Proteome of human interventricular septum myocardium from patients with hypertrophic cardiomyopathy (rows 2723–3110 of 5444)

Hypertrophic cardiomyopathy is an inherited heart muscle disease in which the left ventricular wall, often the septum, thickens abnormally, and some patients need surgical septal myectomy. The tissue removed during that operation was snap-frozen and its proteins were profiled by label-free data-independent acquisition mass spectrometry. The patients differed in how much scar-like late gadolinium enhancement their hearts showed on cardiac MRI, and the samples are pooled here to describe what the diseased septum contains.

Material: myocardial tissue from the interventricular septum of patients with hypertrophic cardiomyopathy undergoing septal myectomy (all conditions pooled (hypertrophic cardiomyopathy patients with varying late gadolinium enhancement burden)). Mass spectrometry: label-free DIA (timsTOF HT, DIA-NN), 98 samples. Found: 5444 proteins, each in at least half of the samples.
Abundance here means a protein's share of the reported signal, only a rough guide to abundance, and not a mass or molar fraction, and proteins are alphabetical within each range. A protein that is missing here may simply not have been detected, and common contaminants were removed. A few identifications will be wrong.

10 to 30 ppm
Symbol	Protein id	Name
A0A5C2FVF0	A0A5C2FVF0	IGL c146_light_IGKV3-20_IGKJ2
A0A5C2FWU5	A0A5C2FWU5	IGL c1134_light_IGKV3-15_IGKJ2
A0A5C2G2X5	A0A5C2G2X5	IGL c3264_light_IGKV1-5_IGKJ2
A0A5C2GCC9	A0A5C2GCC9	IGH + IGL c253_light_IGKV1-12_IGKJ3
A0A5C2GGC1	A0A5C2GGC1	IG c354_heavy_IGHV3-7_IGHD3-3_IGHJ4
A0A5C2GHY3	A0A5C2GHY3	IG c850_light_IGKV3-20_IGKJ4
A8K6A4	A8K6A4	Myosin-binding protein C, cardiac-type
AAK1	Q2M2I8	AP2-associated protein kinase 1
AASDHPPT	Q9NRN7	L-aminoadipate-semialdehyde dehydrogenase-phosphopantetheinyl transferase
ABCB10	Q9NRK6	ATP-binding cassette sub-family B member 10, mitochondrial
ABCD3	P28288	ATP-binding cassette sub-family D member 3
ABHD12	Q8N2K0	Lysophosphatidylserine lipase ABHD12
ACAT2	Q9BWD1	Acetyl-CoA acetyltransferase, cytosolic
ACBD3	Q9H3P7	Golgi resident protein GCP60
ACBD5	Q5T8D3	Acyl-CoA-binding domain-containing protein 5
ACP2	P11117	Lysosomal acid phosphatase
ACSL4	O60488	Long-chain-fatty-acid--CoA ligase 4
ACTN3	Q08043	Alpha-actinin-3
ACYP1	P07311	Acylphosphatase-1
ADAM9	Q13443	Disintegrin and metalloproteinase domain-containing protein 9
ADAMTSL4	Q6UY14	ADAMTS-like protein 4
ADO	Q96SZ5	2-aminoethanethiol dioxygenase
AGPS	O00116	Alkyldihydroxyacetonephosphate synthase, peroxisomal
AKR1C2	P52895	Aldo-keto reductase family 1 member C2
ALDH1L2	Q3SY69	Mitochondrial 10-formyltetrahydrofolate dehydrogenase
ANG	P03950	Angiogenin
ANGPTL2	Q9UKU9	Angiopoietin-related protein 2
ANKHD1	Q8IWZ3	Ankyrin repeat and KH domain-containing protein 1
ANP32E	Q9BTT0	Acidic leucine-rich nuclear phosphoprotein 32 family member E
AP2S1	P53680	AP-2 complex subunit sigma
API5	Q9BZZ5	Apoptosis inhibitor 5
APLP2	Q06481	Amyloid beta precursor like protein 2
APP	P05067	Amyloid-beta precursor protein
ARID1B	Q8NFD5	AT-rich interactive domain-containing protein 1B
ARIH1	Q9Y4X5	E3 ubiquitin-protein ligase ARIH1
ARL1	P40616	ADP-ribosylation factor-like protein 1
ARL2	P36404	ADP-ribosylation factor-like protein 2
ARMC10	Q8N2F6	Armadillo repeat-containing protein 10
ART3	Q13508	Ecto-ADP-ribosyltransferase 3
AS3MT	Q9HBK9	Arsenite methyltransferase
ATF6	P18850	Cyclic AMP-dependent transcription factor ATF-6 alpha
ATL3	Q6DD88	Atlastin-3
ATP11A	P98196	Phospholipid-transporting ATPase IH
ATP6V1C1	P21283	V-type proton ATPase subunit C 1
ATP6V1G1	O75348	V-type proton ATPase subunit G 1
B3KS35	B3KS35	cDNA FLJ35372 fis, clone SKMUS2001742, highly similar to Sarcoplasmic/endoplasmic reticulum calcium ATPase 1
B4DKR1	B4DKR1	MICOS complex subunit MIC60
BAD	Q92934	Bcl2-associated agonist of cell death
BCL2L1	Q07817	Bcl-2-like protein 1
BLTP2	Q14667	Bridge-like lipid transfer protein family member 2
BNIP1	Q12981	Vesicle transport protein SEC20
BOLA2	Q9H3K6	BolA-like protein 2
BPGM	P07738	Bisphosphoglycerate mutase
BROX	Q5VW32	BRO1 domain-containing protein BROX
BUB3	O43684	Mitotic checkpoint protein BUB3
C1QC	P02747	Complement C1q subcomponent subunit C
C1S	P09871	Complement C1s subcomponent
C4A	P0C0L4	Complement C4-A
C6	P13671	Complement component C6
CACYBP	Q9HB71	Calcyclin-binding protein
CADM1	Q9BY67	Cell adhesion molecule 1
CAMK2A	Q9UQM7	Calcium/calmodulin-dependent protein kinase type II subunit alpha
CARS1	P49589	Cysteine--tRNA ligase, cytoplasmic
CASK	O14936	Peripheral plasma membrane protein CASK
CBX3	Q13185	Chromobox protein homolog 3
CCAR2	Q8N163	Cell cycle and apoptosis regulator protein 2
CCDC22	O60826	Coiled-coil domain-containing protein 22
CCNY	Q8ND76	Cyclin-Y
CD2AP	Q9Y5K6	CD2-associated protein
CDK4	P11802	Cyclin-dependent kinase 4
CDK6	Q00534	Cyclin-dependent kinase 6
CDV3	Q9UKY7	Protein CDV3 homolog
CELF2	O95319	CUGBP Elav-like family member 2
CFD	P00746	Complement factor D
CHCHD1	Q96BP2	Small ribosomal subunit protein mS37
CHMP1A	Q9HD42	Charged multivesicular body protein 1a
CHMP1B	Q7LBR1	Charged multivesicular body protein 1b
CIAPIN1	Q6FI81	Anamorsin
CKAP5	Q14008	Cytoskeleton-associated protein 5
CLEC14A	Q86T13	C-type lectin domain family 14 member A
CLIP1	P30622	CAP-Gly domain-containing linker protein 1
CLPTM1	O96005	Putative lipid scramblase CLPTM1
CNN3	Q15417	Calponin-3
COA1	Q9GZY4	Cytochrome c oxidase assembly factor 1 homolog
COG3	Q96JB2	Conserved oligomeric Golgi complex subunit 3
COG5	Q9UP83	Conserved oligomeric Golgi complex subunit 5
COMMD3	Q9UBI1	COMM domain-containing protein 3
COMMD5	Q9GZQ3	COMM domain-containing protein 5
COMMD9	Q9P000	COMM domain-containing protein 9
COMP	P49747	Cartilage oligomeric matrix protein
COPZ1	P61923	Coatomer subunit zeta-1
CORO1A	P31146	Coronin-1A
COX19	Q49B96	Cytochrome c oxidase assembly protein COX19
CPB2	Q96IY4	Carboxypeptidase B2
CPSF6	Q16630	Cleavage and polyadenylation specificity factor subunit 6
CPT1A	P50416	Carnitine O-palmitoyltransferase 1, liver isoform
CSK	P41240	Tyrosine-protein kinase CSK
CTNND2	Q9UQB3	Catenin delta-2
CTSC	P53634	Dipeptidyl peptidase 1
CUL2	Q13617	Cullin-2
CUL9	Q8IWT3	Cullin-9
CXADR	P78310	Coxsackievirus and adenovirus receptor
CYBA	P13498	Cytochrome b-245 light chain
CYFIP1	Q7L576	Cytoplasmic FMR1-interacting protein 1
CYP2J2	P51589	Cytochrome P450 2J2
DAZAP1	Q96EP5	DAZ-associated protein 1
DBN1	Q16643	Drebrin
DCPS	Q96C86	m7GpppX diphosphatase
DDX3Y	O15523	ATP-dependent RNA helicase DDX3Y
DFFA	O00273	DNA fragmentation factor subunit alpha
DHRS1	Q96LJ7	Dehydrogenase/reductase SDR family member 1
DHRS7B	Q6IAN0	Dehydrogenase/reductase SDR family member 7B
DIP2C	Q9Y2E4	Disco-interacting protein 2 homolog C
DMPK	Q09013	Myotonin-protein kinase
DNAJB2	P25686	DnaJ homolog subfamily B member 2
DNAJC7	Q99615	DnaJ homolog subfamily C member 7
DYNC1I1	O14576	Cytoplasmic dynein 1 intermediate chain 1
ECPAS	Q5VYK3	Proteasome adapter and scaffold protein ECM29
EEF1E1	O43324	Eukaryotic translation elongation factor 1 epsilon-1
EEFSEC	P57772	Selenocysteine-specific elongation factor
EHBP1L1	Q8N3D4	EH domain-binding protein 1-like protein 1
EI24	O14681	Etoposide-induced protein 2.4 homolog
EIF2A	Q9BY44	Eukaryotic translation initiation factor 2A
ELMO2	Q96JJ3	Engulfment and cell motility protein 2
EMC10	Q5UCC4	ER membrane protein complex subunit 10
EMC4	Q5J8M3	ER membrane protein complex subunit 4
EMC6	Q9BV81	ER membrane protein complex subunit 6
ENG	P17813	Endoglin
ENOPH1	Q9UHY7	Enolase-phosphatase E1
ENPEP	Q07075	Glutamyl aminopeptidase
ENY2	Q9NPA8	Transcription and mRNA export factor ENY2
ERGIC2	Q96RQ1	Endoplasmic reticulum-Golgi intermediate compartment protein 2
ERMP1	Q7Z2K6	Endoplasmic reticulum metallopeptidase 1
ESAM	Q96AP7	Endothelial cell-selective adhesion molecule
EXOC4	Q96A65	Exocyst complex component 4
EXOC8	Q8IYI6	Exocyst complex component 8
FAM114A2	Q9NRY5	Protein FAM114A2
FAM177A1	Q8N128	Protein FAM177A1
FAM185A	Q8N0U4	Protein FAM185A
FAM241B	Q96D05	Protein FAM241B
FAM3C	Q92520	Protein FAM3C
FER	P16591	Tyrosine-protein kinase Fer
FOLR2	P14207	Folate receptor beta
FRY	Q5TBA9	Protein furry homolog
FUCA2	Q9BTY2	Plasma alpha-L-fucosidase
G6PD	P11413	Glucose-6-phosphate 1-dehydrogenase
GALT	P07902	Galactose-1-phosphate uridylyltransferase
GBP1	P32455	Guanylate-binding protein 1
GCN1	Q92616	Stalled ribosome sensor GCN1
GDE1	Q9NZC3	Glycerophosphodiester phosphodiesterase 1
GHDC	Q8N2G8	GH3 domain-containing protein
GIMAP1	Q8WWP7	GTPase IMAP family member 1
GNS	P15586	N-acetylglucosamine-6-sulfatase
GOLGA4	Q13439	Golgin subfamily A member 4
GRN	P28799	Progranulin
GSPT2	Q8IYD1	Eukaryotic peptide chain release factor GTP-binding subunit ERF3B
GTF2I	P78347	General transcription factor II-I
GUK1	Q16774	Guanylate kinase
HACD1	B0YJ81	Very-long-chain (3R)-3-hydroxyacyl-CoA dehydratase 1
HCFC1	P51610	Host cell factor 1
HEL-S-51	V9HWI6	Vitamin D-binding protein
HIP1	O00291	Huntingtin-interacting protein 1
HLA-B	P01889	HLA class I histocompatibility antigen, B alpha chain
HLA-DRB1	P01911	HLA class II histocompatibility antigen, DRB1 beta chain
HNRNPAB	Q99729	Heterogeneous nuclear ribonucleoprotein A/B
HNRNPUL1	Q9BUJ2	Heterogeneous nuclear ribonucleoprotein U-like protein 1
HSBP1	O75506	Heat shock factor-binding protein 1
IFNGR1	P15260	Interferon gamma receptor 1
IGBP1	P78318	Immunoglobulin-binding protein 1
IGF2BP2	Q9Y6M1	Insulin-like growth factor 2 mRNA-binding protein 2
IGHV	A2KUC3	UGa8H
IGLV7-43	P04211	Immunoglobulin lambda variable 7-43
IRGQ	Q8WZA9	Immunity-related GTPase family Q protein
ISCA1	Q9BUE6	Iron-sulfur cluster assembly 1 homolog, mitochondrial
ITGB1BP2	Q9UKP3	Integrin beta-1-binding protein 2
ITGB3	P05106	Integrin beta-3
ITM2B	Q9Y287	Integral membrane protein 2B
JAM3	Q9BX67	Junctional adhesion molecule C
JTB	O76095	Protein JTB
KANK1	Q14678	KN motif and ankyrin repeat domain-containing protein 1
KIFBP	Q96EK5	KIF-binding protein
KLHL31	Q9H511	Kelch-like protein 31
LBP	P18428	Lipopolysaccharide-binding protein
LGALSL	Q3ZCW2	Galectin-related protein
LIMA1	Q9UHB6	LIM domain and actin-binding protein 1
LMAN2L	Q9H0V9	VIP36-like protein
LPCAT3	Q6P1A2	Lysophospholipid acyltransferase 5
LRRC57	Q8N9N7	Leucine-rich repeat-containing protein 57
MAGOHB	Q96A72	Protein mago nashi homolog 2
MAP2K2	P36507	Dual specificity mitogen-activated protein kinase kinase 2
MASP1	P48740	Mannan-binding lectin serine protease 1
MATN2	O00339	Matrilin-2
MCU	Q8NE86	Calcium uniporter protein, mitochondrial
MCUR1	Q96AQ8	Mitochondrial calcium uniporter regulator 1
MFN1	Q8IWA4	Mitofusin-1
MICAL3	Q7RTP6	[F-actin]-monooxygenase MICAL3
MRAS	O14807	Ras-related protein M-Ras
MRM3	Q9HC36	rRNA methyltransferase 3, mitochondrial
MRPL10	Q7Z7H8	Large ribosomal subunit protein uL10m
MRPL2	Q5T653	Large ribosomal subunit protein uL2m
MRPL28	Q13084	Large ribosomal subunit protein bL28m
MRPL41	Q8IXM3	Large ribosomal subunit protein mL41
MRPL44	Q9H9J2	Large ribosomal subunit protein mL44
MRPL49	Q13405	Large ribosomal subunit protein mL49
MRPL53	Q96EL3	Large ribosomal subunit protein mL53
MRPS10	P82664	Small ribosomal subunit protein uS10m
MRPS15	P82914	Small ribosomal subunit protein uS15m
MT2A/MT1G/MT1X	P02795	Metallothionein-2
MTFR1L	Q9H019	Mitochondrial fission regulator 1-like
MTMR9	Q96QG7	Myotubularin-related protein 9
MTOR	P42345	Serine/threonine-protein kinase mTOR
MTPAP	Q9NVV4	Poly(A) RNA polymerase, mitochondrial
MYADM	Q96S97	Myeloid-associated differentiation marker
NAA10	P41227	N-alpha-acetyltransferase 10
NADK2	Q4G0N4	NAD kinase 2, mitochondrial
NBAS	A2RRP1	NBAS subunit of NRZ tethering complex
NCKIPSD	Q9NZQ3	NCK-interacting protein with SH3 domain
NCOR1	O75376	Nuclear receptor corepressor 1
NCSTN	Q92542	Nicastrin
NIF3L1	Q9GZT8	NIF3-like protein 1
NISCH	Q9Y2I1	Nischarin
NLN	Q9BYT8	Neurolysin, mitochondrial
NMNAT3	Q96T66	Nicotinamide/nicotinic acid mononucleotide adenylyltransferase 3
NOP58	Q9Y2X3	Nucleolar protein 58
NPPA	P01160	Natriuretic peptides A
NSDHL	Q15738	Sterol-4-alpha-carboxylate 3-dehydrogenase, decarboxylating
NT5C2	P49902	Cytosolic purine 5'-nucleotidase
NUDT21	O43809	Cleavage and polyadenylation specificity factor subunit 5
NUP155	O75694	Nuclear pore complex protein Nup155
NUP54	Q7Z3B4	Nucleoporin p54
OGA	O60502	Protein O-GlcNAcase
OLFML1	Q6UWY5	Olfactomedin-like protein 1
OLFML3	Q9NRN5	Olfactomedin-like protein 3
PALM	O75781	Paralemmin-1
PDAP1	Q13442	28 kDa heat- and acid-stable phosphoprotein
PDGFRB	P09619	Platelet-derived growth factor receptor beta
PDLIM4	P50479	PDZ and LIM domain protein 4
PEX19	P40855	Peroxisomal biogenesis factor 19
PGM2	Q96G03	Phosphopentomutase
PHGDH	O43175	D-3-phosphoglycerate dehydrogenase
PHKG1	Q16816	Phosphorylase b kinase gamma catalytic chain, skeletal muscle/heart isoform
PHYKPL	Q8IUZ5	5-phosphohydroxy-L-lysine phospho-lyase
PICALM	Q13492	Phosphatidylinositol-binding clathrin assembly protein
PIGS	Q96S52	GPI-anchor transamidase component PIGS
PIP4K2C	Q8TBX8	Phosphatidylinositol 5-phosphate 4-kinase type-2 gamma
PLA2G15	Q8NCC3	Lysosomal phospholipase A and acyltransferase
PLCG1	P19174	1-phosphatidylinositol 4,5-bisphosphate phosphodiesterase gamma-1
PLIN2	Q99541	Perilipin-2
PLIN3	O60664	Perilipin-3
PLOD3	O60568	Multifunctional procollagen lysine hydroxylase and glycosyltransferase LH3
PMM2	O15305	Phosphomannomutase 2
POFUT2	Q9Y2G5	GDP-fucose protein O-fucosyltransferase 2
POLDIP2	Q9Y2S7	Polymerase delta-interacting protein 2
PPFIBP1	Q86W92	Liprin-beta-1
PPID	Q08752	Peptidyl-prolyl cis-trans isomerase D
PPIH	O43447	Peptidyl-prolyl cis-trans isomerase H
PPOX	P50336	Protoporphyrinogen oxidase
PPP2CB	P62714	Serine/threonine-protein phosphatase 2A catalytic subunit beta isoform
PPP2R5C	Q13362	Serine/threonine-protein phosphatase 2A 56 kDa regulatory subunit gamma isoform
PPP6R2	O75170	Serine/threonine-protein phosphatase 6 regulatory subunit 2
PREPL	Q4J6C6	Prolyl endopeptidase-like
PRKAA1	Q13131	5'-AMP-activated protein kinase catalytic subunit alpha-1
PRMT1	Q99873	Protein arginine N-methyltransferase 1
PRPH	P41219	Peripherin
PRPSAP1	Q14558	Phosphoribosyl pyrophosphate synthase-associated protein 1
PRRC1	Q96M27	Protein PRRC1
PRUNE1	Q86TP1	Exopolyphosphatase PRUNE1
PSIP1	O75475	PC4 and SFRS1-interacting protein
PSMD5	Q16401	26S proteasome non-ATPase regulatory subunit 5
PSPH	P78330	Phosphoserine phosphatase
PTER	Q96BW5	N-acetyltaurine hydrolase
PTPN1	P18031	Tyrosine-protein phosphatase non-receptor type 1
PTPN23	Q9H3S7	Tyrosine-protein phosphatase non-receptor type 23
PVR	P15151	Poliovirus receptor
PXK	Q7Z7A4	PX domain-containing protein kinase-like protein
PYROXD2	Q8N2H3	Pyridine nucleotide-disulfide oxidoreductase domain-containing protein 2
Q8NEJ1	Q8NEJ1	IGL c881_light_IGLV1-44_IGLJ1
Q96DP0	Q96DP0	cDNA FLJ31479 fis, clone NT2NE2001634, moderately similar to NADH-UBIQUINONE OXIDOREDUCTASE 9 KD SUBUNIT
QNG1	Q5T6V5	Queuosine 5'-phosphate N-glycosylase/hydrolase
QPRT	Q15274	Nicotinate-nucleotide pyrophosphorylase [carboxylating]
RAB11FIP5	Q9BXF6	Rab11 family-interacting protein 5
RAB31	Q13636	Ras-related protein Rab-31
RAB4B	P61018	Ras-related protein Rab-4B
RAB9B	Q9NP90	Ras-related protein Rab-9B
RABEP1	Q15276	Rab GTPase-binding effector protein 1
RABGAP1	Q9Y3P9	Rab GTPase-activating protein 1
RABL3	Q5HYI8	Rab-like protein 3
RANBP1	P43487	Ran-specific GTPase-activating protein
RANBP2	P49792	E3 SUMO-protein ligase RanBP2
RANGAP1	P46060	Ran GTPase-activating protein 1
RBM25	P49756	RNA-binding protein 25
RBM39	Q14498	RNA-binding protein 39
RBM6	P78332	RNA-binding protein 6
RBMXL1	Q96E39	RNA binding motif protein, X-linked-like-1
RCC1	P18754	Regulator of chromosome condensation
RGN	Q15493	Regucalcin
RIC8A	Q9NPQ8	Chaperone Ric-8A
RILP	Q96NA2	Rab-interacting lysosomal protein
RNF114	Q9Y508	E3 ubiquitin-protein ligase RNF114
ROCK1	Q13464	Rho-associated protein kinase 1
RPA1	P27694	Replication protein A 70 kDa DNA-binding subunit
RPL3	P39023	Large ribosomal subunit protein uL3
SAFB	Q15424	Scaffold attachment factor B1
SART3	Q15020	Spliceosome associated factor 3, U4/U6 recycling protein
SCAMP3	O14828	Secretory carrier-associated membrane protein 3
SCN7A	Q01118	Sodium channel protein type 7 subunit alpha
SCRN3	Q0VDG4	Secernin-3
SDF2L1	Q9HCN8	Stromal cell-derived factor 2-like protein 1
SENP8	Q96LD8	Sentrin-specific protease 8
SEPTIN10	Q9P0V9	Septin-10
SERINC1	Q9NRX5	Serine incorporator 1
SERPINE2	P07093	Glia-derived nexin
SF3B5	Q9BWJ5	Splicing factor 3B subunit 5
SIGMAR1	Q99720	Sigma non-opioid intracellular receptor 1
SIRT2	Q8IXJ6	NAD-dependent protein deacetylase sirtuin-2
SLC16A7	O60669	Monocarboxylate transporter 2
SLC20A2	Q08357	Sodium-dependent phosphate transporter 2
SLC29A1	Q99808	Equilibrative nucleoside transporter 1
SLC2A1	P11166	Solute carrier family 2, facilitated glucose transporter member 1
SLC4A3	P48751	Anion exchange protein 3
SMC1A	Q14683	Structural maintenance of chromosomes protein 1A
SNAP29	O95721	Synaptosomal-associated protein 29
SNRNP200	O75643	U5 small nuclear ribonucleoprotein 200 kDa helicase
SNRNP40	Q96DI7	U5 small nuclear ribonucleoprotein 40 kDa protein
SNRPA1	P09661	U2 small nuclear ribonucleoprotein A'
SNRPD1	P62314	Small nuclear ribonucleoprotein Sm D1
SNTB1	Q13884	Beta-1-syntrophin
SNX27	Q96L92	Sorting nexin-27
SNX9	Q9Y5X1	Sorting nexin-9
SON	P18583	Protein SON
SORT1	Q99523	Sortilin
SRA1	Q9HD15	Steroid receptor RNA activator 1
SRM	P19623	Spermidine synthase
SRPRA	P08240	Signal recognition particle receptor subunit alpha
SRPRB	Q9Y5M8	Signal recognition particle receptor subunit beta
SRRM1	Q8IYB3	Serine/arginine repetitive matrix protein 1
SRRT	Q9BXP5	Serrate RNA effector molecule homolog
SRSF10	O75494	Serine/arginine-rich splicing factor 10
SSH3	Q8TE77	Protein phosphatase Slingshot homolog 3
STAM	Q92783	Signal transducing adapter molecule 1
STEAP4	Q687X5	Metalloreductase STEAP4
STK39	Q9UEW8	STE20/SPS1-related proline-alanine-rich protein kinase
SUGP2	Q8IX01	SURP and G-patch domain-containing protein 2
SWAP70	Q9UH65	Switch-associated protein 70
SYNE1	Q8NF91	Nesprin-1
TAP2	Q03519	Antigen peptide transporter 2
TBCD	Q9BTW9	Tubulin-specific chaperone D
TES	Q9UGI8	Testin
THAP4	Q8WY91	Peroxynitrite isomerase THAP4
THNSL1	Q8IYQ7	Threonine synthase-like 1
THY1	P04216	Thy-1 membrane glycoprotein
TLCD4	Q96MV1	TLC domain-containing protein 4
TM9SF4	Q92544	Transmembrane 9 superfamily member 4
TMED1	Q13445	Transmembrane emp24 domain-containing protein 1
TMED2	Q15363	Transmembrane emp24 domain-containing protein 2
TMED8	Q6PL24	Protein TMED8
TMEM160	Q9NX00	Transmembrane protein 160
TMEM182	Q6ZP80	Transmembrane protein 182
TMEM186	Q96B77	Transmembrane protein 186
TMEM41B	Q5BJD5	Transmembrane protein 41B
TMEM88	Q6PEY1	Transmembrane protein 88
TMOD3	Q9NYL9	Tropomodulin-3
TNNI3K	Q59H18	Serine/threonine-protein kinase TNNI3K
TNPO2	O14787	Transportin-2
TOM1	O60784	Target of Myb1 membrane trafficking protein
TOP1	P11387	DNA topoisomerase 1
TOP2B	Q02880	DNA topoisomerase 2-beta
TPD52L1	Q16890	Tumor protein D53
TRAPPC12	Q8WVT3	Trafficking protein particle complex subunit 12
TRIM25	Q14258	E3 ubiquitin/ISG15 ligase TRIM25
TRIO	O75962	Triple functional domain protein
TRIP6	Q15654	Thyroid receptor-interacting protein 6
TTC19	Q6DKK2	Tetratricopeptide repeat protein 19, mitochondrial
TTC21A	Q8NDW8	Tetratricopeptide repeat protein 21A
TTC38	Q5R3I4	Tetratricopeptide repeat protein 38
TUBG1	P23258	Tubulin gamma-1 chain
UBA2	Q9UBT2	SUMO-activating enzyme subunit 2
UBE2G1	P62253	Ubiquitin-conjugating enzyme E2 G1
UBQLN2	Q9UHD9	Ubiquilin-2
USP2	O75604	Ubiquitin carboxyl-terminal hydrolase 2
USP7	Q93009	Ubiquitin carboxyl-terminal hydrolase 7
VPS33A	Q96AX1	Vacuolar protein sorting-associated protein 33A
VPS45	Q9NRW7	Vacuolar protein sorting-associated protein 45
VPS4B	O75351	Vacuolar protein sorting-associated protein 4B
WDR75	Q8IWA0	WD repeat-containing protein 75
YARS2	Q9Y2Z4	Tyrosine--tRNA ligase, mitochondrial
YME1L1	Q96TA2	ATP-dependent zinc metalloprotease YME1L1
ZC3H15	Q8WU90	Zinc finger CCCH domain-containing protein 15